# hmgcL, hydroxymethylglutaryl-CoA lyase in Bordetella pertussis

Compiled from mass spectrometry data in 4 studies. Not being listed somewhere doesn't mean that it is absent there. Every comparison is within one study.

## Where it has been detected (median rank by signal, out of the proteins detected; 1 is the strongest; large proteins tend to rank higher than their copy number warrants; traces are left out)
cultured cells [no. 520 of 1500 (4 studies, 410 to 690)]

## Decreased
Bordetella pertussis Tohama I cultured in Steiner-Scholte medium; iron-depleted vs iron-replete medium, wild type: 2.5x (n=4)
Bordetella pertussis Tohama I cultured in Steiner-Scholte medium; iron-depleted vs iron-replete medium, hfq mutant: 1.5x (n=4)